Title: Mycobacterium tuberculosis Rv0140, Conserved protein

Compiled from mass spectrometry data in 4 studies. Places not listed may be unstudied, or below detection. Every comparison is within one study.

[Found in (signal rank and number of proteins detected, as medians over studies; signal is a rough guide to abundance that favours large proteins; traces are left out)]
* cultured cells  no. 1000 of 2200 (4 studies, 630 to 1300)

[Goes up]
* DETA/NO (2 h) vs untreated [Mycobacterium tuberculosis H37Rv cultured in Middlebrook 7H9 broth]: 6.3× (n=3)
* DETA/NO (6 h) vs untreated [Mycobacterium tuberculosis H37Rv cultured in Middlebrook 7H9 broth]: 5.9× (n=3)
* DETA/NO (20 h) vs untreated [Mycobacterium tuberculosis H37Rv cultured in Middlebrook 7H9 broth]: 3.7× (n=3)